**Microtubule-Associated Protein Homolog (maph-1.2) in Caenorhabditis elegans [A9UJN7]**

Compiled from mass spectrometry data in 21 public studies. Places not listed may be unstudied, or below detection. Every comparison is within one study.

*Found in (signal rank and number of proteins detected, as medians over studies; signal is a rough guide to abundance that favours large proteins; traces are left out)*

whole body: rank 690 of 4700 (5 studies, 530 to 2100)
gonad: rank 500 of 2500 (1 study)
embryo: rank 440 of 1900 (1 study)
whole organism: rank 730 of 4000 (6 studies, 410 to 1300)
whole animal: rank 940 of 5000 (3 studies, 600 to 2800)
germline: rank 360 of 720 (1 study)
young adult: rank 1600 of 5400 (1 study)
adult worm: rank 1100 of 2100 (1 study)
intestine: rank 1300 of 2100 (1 study)
dauer larva: rank 2100 of 3100 (1 study)

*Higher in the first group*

UV-B (60 mJ/cm2, 6 h) vs mock treatment [whole L1 larvae of Caenorhabditis elegans (wild type N2)]: 1.6-fold (n=5)
UV-B (60 mJ/cm2, 6 h) vs mock treatment [whole L1 larvae of Caenorhabditis elegans lin-52(n771) mutants]: 1.7-fold (n=5)
added Hsp16.2 vs no added chaperone [insoluble fraction of lysate from non-synchronized hsp-17 deletion Caenorhabditis elegans heated at 37 °C]: 2.3-fold (n=4)
day 5 vs day 1 of adulthood, wild type [whole adult C. elegans worms]: 1.7-fold (n=4)
day 15 vs day 1 of adulthood, wild type [whole adult C. elegans worms]: 1.6-fold (n=4)
cisplatin (300 ug/ml, 6 h) vs untreated, in sek-1 mutants [1-day-old adult Caenorhabditis elegans sek-1 mutant worms]: 1.8-fold (n=4)

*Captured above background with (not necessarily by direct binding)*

anti-Lys48-linked polyubiquitin IP vs anti-FLAG control IP [immunoprecipitates from wild-type Caenorhabditis elegans at day 5 of adulthood]: quantified only in K48 polyUb IP (n=3)

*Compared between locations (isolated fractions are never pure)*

gonad vs intestine, single-worm tissue [Caenorhabditis elegans]: 6.1-fold higher (n=6)
gonad vs intestine, tissue pooled from five worms [Caenorhabditis elegans]: 3.9-fold higher (n=4)
gonad vs intestine [Caenorhabditis elegans]: 6.8-fold higher (n=3)